## Snapc3 (snRNA-activating protein complex subunit 3) in Mus musculus

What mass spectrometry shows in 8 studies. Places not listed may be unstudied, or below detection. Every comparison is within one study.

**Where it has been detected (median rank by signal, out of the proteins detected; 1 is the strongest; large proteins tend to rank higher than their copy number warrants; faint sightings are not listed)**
  embryonic stem cells; rank 3700 of 5800 (2 studies, 2600 to 4900)
  primary neurons; rank 6200 of 9200 (1 study)

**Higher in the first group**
  activated vs naive — primary B cells from mouse lymph nodes — quantified only in Activated control (n=3)
  GATA-2 -77 enhancer mutant vs wild type — FACS-sorted blood progenitor cells from mice — 10-fold (n=3)
  CD3/CD28 stimulation for 48 h vs not stimulated, Foxk1 knockout — CD8+ T cells from wild-type mice — 1.7-fold (n=4)
  early pachytene vs zygotene spermatocytes — sorted male germ cells from mouse testis — 2.2-fold (n=3)

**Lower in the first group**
  Myc knockout vs control — splenic follicular B cells from mice, sorted and activated in culture with anti-IgM and IL-4 for 24 h — 2.7-fold (n=3)
  Elp3 knockout vs control, both with 50 nM rapamycin — mouse EPP2 pancreatic cancer cells with doxycycline-induced Cas9 — quantified only in control rapamycin (n=5)
  zygotene vs leptotene spermatocytes — sorted male germ cells from mouse testis — 3.1-fold (n=3)